# LOC100500620, Uncharacterized protein, Glycine max

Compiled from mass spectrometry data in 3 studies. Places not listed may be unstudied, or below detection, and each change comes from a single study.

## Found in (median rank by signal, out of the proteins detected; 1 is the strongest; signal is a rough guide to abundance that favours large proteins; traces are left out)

  radicle  no. 1400 of 3100 (1 study)
  root  no. 2500 of 5500 (1 study)
  leaf  no. 4800 of 7200 (1 study)